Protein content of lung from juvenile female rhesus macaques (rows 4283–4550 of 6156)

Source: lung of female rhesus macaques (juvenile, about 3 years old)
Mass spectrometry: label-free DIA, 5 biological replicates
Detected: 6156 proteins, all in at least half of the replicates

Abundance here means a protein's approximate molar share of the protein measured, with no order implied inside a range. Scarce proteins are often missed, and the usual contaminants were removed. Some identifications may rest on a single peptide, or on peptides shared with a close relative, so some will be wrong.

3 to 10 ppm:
A0A0H4LDU1, Immunglobulin light chain variable region
A0A1D5Q1H1
A0A1D5Q2U9
A0A1D5Q2V3
A0A1D5Q4H9
A0A1D5Q547
A0A1D5Q5I4
A0A1D5Q7W8
A0A1D5Q946
A0A1D5QE17
A0A1D5QG92
A0A1D5QGH4, Protein scribble homolog
A0A1D5QIS1
A0A1D5QLY0
A0A1D5QM43
A0A1D5QN10
A0A1D5QPV3
A0A1D5QQD2
A0A1D5QRL7
A0A1D5QS13
A0A1D5QTV7
A0A1D5QXW7
A0A1D5QY19
A0A1D5R074
A0A1D5R1J4
A0A1D5R1Z8
A0A1D5R3Z0
A0A1D5R416
A0A1D5RCP6
A0A1D5RDR2
A0A1D5RG09
A0A1D5RHY7
A0A1D5RJL2
A0A1D5RL85
ABAT, 4-aminobutyrate aminotransferase [A0A1D5QSB1]
ACOX1, Acyl-coenzyme A oxidase [F7D4I7]
ACP6, Lysophosphatidic acid phosphatase type 6 [F6PJQ1]
ADA2, Adenosine deaminase 2 [F7GX39]
ADARB1, Adenosine deaminase RNA specific B1 [F7G976]
AGPAT5, 1-acyl-sn-glycerol-3-phosphate acyltransferase epsilon [F6ZYV3]
AKT1, RAC-alpha serine/threonine-protein kinase [F6RCU6]
AKT1S1, AKT1 substrate 1 [F6PK02]
ALDH1L2, 10-formyltetrahydrofolate dehydrogenase [F6W9P8]
ALG13, UDP-N-acetylglucosamine transferase subunit ALG13 [F7CXN0]
ALG2, Alpha-1,3/1,6-mannosyltransferase ALG2 [A0A1D5Q4X5]
AMOTL1, Angiomotin like 1 [F6ZAT7]
ANAPC4, Anaphase-promoting complex subunit 4 [F7EU41]
ARHGEF6, Rho guanine nucleotide exchange factor 6 [G7NRP9]
ARID1A, AT-rich interaction domain 1A [F7DX53]
ARRDC1, Arrestin domain-containing protein 1 [H9EZC9]
ATG4B, Cysteine protease [H9FN11]
ATG9A, ATP-binding cassette sub-family B member 6 [F7B1Z6]
ATXN2L, Ataxin 2 like [F7FFJ8]
B4GALT1, Beta-1,4-galactosyltransferase [F6WPI5]
B6CJX9
BCAS2, Pre-mRNA-splicing factor SPF27 [H9F9U8]
BCO1, Beta-carotene oxygenase 1 [G7NR55]
BRD3, Bromodomain containing 3 [F7G2U9]
BTD, Biotinidase [A0A1D5Q9Y5]
BYSL, Bystin like [F7GU46]
CAMK1, calcium/calmodulin-dependent protein kinase [F7B069]
CAPN5, Calpain-5 [F7EDT3]
CCDC9, Coiled-coil domain containing 9 [A0A1D5QV08]
CD248, Endosialin [F6XNG5]
CDKN2C, Cyclin-dependent kinase 4 inhibitor C [F6QTJ3]
CEP135, Centrosomal protein 135 [F6Y5G4]
CFAP20, Cilia and flagella associated protein 20 [F7BVN4]
CHPT1, Cholinephosphotransferase 1 [H9EVL8]
CLDN3, Claudin [F6RQF6]
CLYBL, Citramalyl-CoA lyase, mitochondrial [F7ETT5]
CNNM3, Metal transporter [F7HCJ3]
COG5, Conserved oligomeric Golgi complex subunit 5 [F6Q4U6]
COG6, Conserved oligomeric Golgi complex subunit 6 [A0A1D5R8J2]
CSNK1D, non-specific serine/threonine protein kinase [F6R620]
CYBC1, Essential for reactive oxygen species protein [A0A1D5R482]
DAPK2, non-specific serine/threonine protein kinase [A0A1D5R7Y5]
DARS2, Aspartate--tRNA ligase, mitochondrial [F6UXG7]
DHRS7B, Dehydrogenase/reductase SDR family member 7B [A0A1D5QKN8]
DIS3, Exosome complex exonuclease RRP44 [F6RAL3]
DIS3L2, DIS3-like exonuclease 2 [H9FPW8]
DMXL1, DmX-like protein 1 [F7ACD2]
DNAJB2, DnaJ heat shock protein family (Hsp40) member B2 [F7H087]
DNM3, Dynamin-3 [F7FCG5]
DPP4, Dipeptidyl peptidase 4 [A0A075TEP6]
ECSCR, Endothelial cell-specific chemotaxis regulator [H9FH90]
EEF1AKMT1, EEF1A lysine methyltransferase 1 [G7NJQ2]
EFR3A, Protein EFR3 homolog A [H9FRT5]
EGK_00434, Sodium/hydrogen exchanger [G7MHX9]
EGK_01850, Hemicentin-1 [G7MF24]
EGK_05023, EARP and GARP complex-interacting protein 1 [G7NB79]
EGK_05281, tRNA (32-2'-O)-methyltransferase regulator THADA [G7N9Y8]
EGK_05556, Ig-like domain-containing protein [G7NAL8]
EGK_06456, Phosphatidylinositol 4-phosphate 3-kinase C2 domain-containing subunit alpha [G7NDU4]
EGK_07995, Esterase OVCA2 [G7NHT3]
EGK_09527, Serine/threonine-protein phosphatase 4 regulatory subunit 1 [G7NKC6]
EGK_09554, EMILIN-2 [G7NKE7]
EGK_11359, E3 ubiquitin-protein ligase [F7G2R1]
EGK_11933, Carboxylic ester hydrolase [G7MJD2]
EGK_12331, Peptidase S1 domain-containing protein [G7NQR4]
EGK_12750, T-cell immunomodulatory protein [G7NP90]
EGK_13952, Frizzled-1 [G7MLX3]
EGK_15363, Receptor-type tyrosine-protein phosphatase kappa [G7MQE6]
EGK_15996, Cytochrome P450 [G7MTL1]
EGK_18377, Iron-sulfur cluster assembly 2 homolog, mitochondrial [G7MYT2]
EGK_18436, Protein sel-1 homolog 1 [G7MYY1]
EGK_18504, Serpin domain-containing protein [G7MW28]
EGK_20396, Uncharacterized protein [G7NT06]
ELF2, E74 like ETS transcription factor 2 [F7ATZ3]
ELMOD2, ELMO domain containing 2 [A0A1D5Q8F1]
EPHB4, Ephrin type-B receptor 4 [A0A1D5R737]
ERLEC1, Endoplasmic reticulum lectin [F6ZY27]
EXOC6, Exocyst complex component [A0A1D5Q3C1]
EXOSC4, Exosome complex component RRP41 [F7DHI6]
F6PWV4
F6S235
F6TS77
F6TVC3
F6U9S4
F6UMS2
F6VUI0
F6W9R6
F6YUM0
F6ZV06
F7C878
F7CDY6
F7CY09
F7D2Y0
F7EJ81
F7ESS2
F7G2K5
F7GF55
F7GTZ5
F7GYF6
F7H795
F7H8A9
F7HC82
F7HKR3
F7HM20
F7HRB8
FAM103A1, RNA guanine-7 methyltransferase activating subunit [F6SCC9]
FAM114A2, Protein FAM114A2 [H9EVR8]
FAM135B, Family with sequence similarity 135 member B [F6WGZ9]
FAM8A1, Family with sequence similarity 8 member A1 [F6V9F3]
FBXL20, F-box/LRR-repeat protein 2 [F7HC13]
FBXL8, F-box/LRR-repeat protein 8 [F6WWI3]
FGD4, FYVE, RhoGEF and PH domain containing 4 [A0A1D5R445]
FGR, Tyrosine-protein kinase [F7BHF8]
FHL2, Four and a half LIM domains 2 [F6U4Q6]
FKBP10, peptidylprolyl isomerase [F7H5Q0]
FNDC3A, Fibronectin type-III domain-containing protein 3A [F6X0Z5]
G7ML80
GAN, Gigaxonin [F6V530]
GATM, Glycine amidinotransferase [F6TSW8]
GGH, folate gamma-glutamyl hydrolase [F7E4X1]
GLRX5, Glutaredoxin-related protein 5, mitochondrial [F7HJB2]
GPCPD1, Glycerophosphocholine phosphodiesterase GPCPD1 [G7N2X2]
GTF2F1, Transcription initiation factor IIF subunit alpha [A0A1D5R7P4]
H9FP71
H9FPF5
HDHD5, Haloacid dehalogenase-like hydrolase domain-containing 5 [F6S2T2]
HIP1R, Huntingtin-interacting protein 1-related protein [F6VW84]
HMBOX1, Homeobox-containing protein 1 [A0A1D5Q3E9]
HOMER3, Homer protein homolog 3 [F7FF07]
HPS1, HPS1 biosis of lysosomal organelles complex 3 subunit 1 [F7BZ52]
HSPE1, 10 kDa heat shock protein, mitochondrial [F6W5E9]
HYAL2, Hyaluronidase [F7H9X1]
IFIT1B, Interferon-induced protein with tetratricopeptide repeats 1B [H9F311]
IGF2, Insulin-like growth factor 2 [A0A1D5R7J7]
IGFBP6, Insulin-like growth factor-binding protein 6 [G7N736]
INTS1, Integrator complex subunit 1 [F7E4F3]
IRF3, Interferon regulatory factor 3 [B6CJX6]
ISG15, Ubiquitin-like protein ISG15 [A0A1D5QQL5]
ITPRID2, ITPR interacting domain containing 2 [A0A1D5Q1Q4]
KCTD21, BTB/POZ domain-containing protein KCTD21 [F7HK74]
KIAA1671, KIAA1671 [A0A1D5RCE7]
LOC694538, Guanylate binding protein 3 [F7A8B5]
MAD2L1BP, MAD2L1 binding protein [A0A1D5RHS7]
MAGI1, Membrane-associated guanylate kinase, WW and PDZ domain-containing protein 1 [F6V3H6]
Mamu-DQB1, MHC class II protein [A0A0M7BIK5]
Mamu-E, MHC class I antigen [A7Y1P0]
MAPK14, Mitogen-activated protein kinase 14 [F6V370]
MARCHF5, E3 ubiquitin-protein ligase MARCHF5 [F6QQS0]
MAST4, Microtubule-associated serine/threonine-protein kinase 4 isoform a [H9F2V1]
MEGF6, Multiple EGF like domains 6 [F7HHF4]
MON1A, Vacuolar fusion protein MON1 homolog [G7ML79]
MRPL24, Large ribosomal subunit protein uL24m [F7HPI2]
MRPL28, Large ribosomal subunit protein bL28m [F6Y8S5]
MRPS31, Small ribosomal subunit protein mS31 [F7FX49]
MX2, Interferon-induced GTP-binding protein Mx2 [A1E2I5]
MYO5B, Unconventional myosin-Vb [A0A1D5QVM8]
NAA15, N-alpha-acetyltransferase 15, NatA auxiliary subunit [F7EDH4]
NAGLU, Alpha-N-acetylglucosaminidase [H9FHF3]
NBN, Nibrin [F7GAU2]
NEIL2, Endonuclease 8-like 2 [F6QQ86]
NENF, Neudesin [F6UN10]
NRF1, Nuclear respiratory factor 1 [A0A1D5QDT6]
NT5DC1, 5'-nucleotidase domain-containing protein 1 [F7G2B7]
NUDT12, NAD-capped RNA hydrolase NUDT12 [F7H9P5]
NUP153, Nuclear pore complex protein Nup153 [A0A1D5R0K3]
NUP50, Nuclear pore complex protein Nup50 [F6YDF5]
NUP85, Nuclear pore complex protein Nup85 [A0A1D5RJP4]
OSBPL8, Oxysterol-binding protein [A0A1D5R0T7]
PALS2, Protein associated with LIN7 2, MAGUK p55 family member [A0A1D5R1Q9]
PDXP, Chronophin [H9ZBG9]
PHIP, PH-interacting protein [F7HIM2]
PI4K2A, Phosphatidylinositol 4-kinase type 2 [A0A1D5QJT5]
PIK3R1, Phosphatidylinositol 3-kinase regulatory subunit alpha [F7BZL6]
PLCG1, 1-phosphatidylinositol 4,5-bisphosphate phosphodiesterase gamma [A0A1D5RKE8]
PLRG1, Pleiotropic regulator 1 [F6UZN9]
POGZ, Pogo transposable element with ZNF domain [A0A1D5QVH4]
PPIL4, Peptidyl-prolyl cis-trans isomerase [A0A1D5Q9L9]
PPM1N, Probable protein phosphatase 1N [A0A1D5QVX2]
PPP2R5B, Serine/threonine-protein phosphatase 2A 56 kDa regulatory subunit [G7NCH2]
PPP4R2, Serine/threonine-protein phosphatase 4 regulatory subunit 2 [H9EV25]
PPP6R3, Protein phosphatase 6 regulatory subunit 3 [A0A1D5QT84]
PREX1, Phosphatidylinositol 3,4,5-trisphosphate-dependent Rac exchanger 1 protein [F6WVV6]
PRKCH, protein kinase C [F7BUZ1]
PTPN21, Tyrosine-protein phosphatase non-receptor type [F6X503]
QRICH1, Glutamine rich 1 [H9FW80]
RAB3GAP1, Rab3 GTPase-activating protein catalytic subunit [F7G2M3]
RASA3, Ras GTPase-activating protein 3 [F6SWS4]
RBM19, RNA binding motif protein 19 [A0A1D5R518]
RBM22, Pre-mRNA-splicing factor RBM22 [F6PL59]
RNF25, Ring finger protein 25 [F7HD77]
RPTOR, Regulatory-associated protein of mTOR [F6QEI3]
RTN4IP1, NAD(P)H oxidoreductase RTN4IP1, mitochondrial [G7MQ06]
RUSF1, RUS family member 1 [F6REH0]
SEC11C, Signal peptidase complex catalytic subunit SEC11 [A0A1D5RIY6]
SELP, L-selectin [F7CJY4]
SIGLEC11, Sialic acid binding Ig like lectin 11 [F6ZN86]
SLC12A7, Solute carrier family 12 member 7 [F6R182]
SLC30A1, Uncharacterized protein [F6TFE8]
SLC35F6, Solute carrier family 35 member F6 [F7AK24]
SLC4A2, Anion exchange protein [A0A1D5QQT7]
SLCO2B1, Solute carrier organic anion transporter family member [A0A1D5QX53]
SOAT1, O-acyltransferase [A0A1D5QIZ8]
SOWAHC, Sosondowah ankyrin repeat domain family member C [F7GZJ1]
STX8, Syntaxin-8 [A0A1D5QV19]
SUGP1, SURP and G-patch domain-containing protein 1 [F6ZCV4]
SUMF2, Sulfatase modifying factor 2 [A0A1D5Q203]
TAF15, TATA-box binding protein associated factor 15 [A0A1D5Q2Q3]
TAMALIN, Trafficking regulator and scaffold protein tamalin [A0A1D5Q973]
TATDN1, Deoxyribonuclease TATDN1 [F6SCF5]
TBC1D25, TBC1 domain family member 25 [A0A1D5QI42]
TBC1D9B, TBC1 domain family member 9B [F6VDB3]
THOC1, THO complex subunit 1 [G7NKF9]
TMTC3, Protein O-mannosyl-transferase TMTC3 [F6VRM2]
TOR1AIP2, Torsin A interacting protein 2 [F7CN23]
TP73, Tumor protein p73 [F7GVM5]
TRIP4, Activating signal cointegrator 1 [F6YS99]
TRPM4, Transient receptor potential cation channel subfamily M member 4 [A0A1D5R2W5]
TSR2, Pre-rRNA-processing protein TSR2 homolog [A0A1D5QL36]
TTC15, Trafficking protein particle complex subunit 12 [H9F454]
UBE3A, Ubiquitin-protein ligase E3A [A0A1D5QFU7]
UBXN6, UBX domain-containing protein 6 [F6VEF6]
UQCC1, Ubiquinol-cytochrome c reductase complex assembly factor 1 [F7D3B7]
VASN, Vasorin [I0FP13]
VPS39, VPS39 subunit of HOPS complex [A0A1D5QWT3]
WDR45, WD repeat domain phosphoinositide-interacting protein 4 [F7BK31]
WIPF2, WAS/WASL-interacting protein family member 2 [G7NI88]
XIAP, E3 ubiquitin-protein ligase XIAP [H9FTU3]
XPC, p125 [A0A1D5Q7B2]
XRN1, 5'-3' exoribonuclease 1 [F6WU61]
ZC3H11A, Zinc finger CCCH domain-containing protein 11A [F7D104]
ZC3H13, Carboxypeptidase B2 [F7HQV3]
ZC3H7B, Zinc finger CCCH-type containing 7B [F7C3P6]
ZEB2, Zinc finger E-box-binding homeobox 2 [A0A1D5RJU9]
ZMIZ1, Zinc finger MIZ-type containing 1 [F7F603]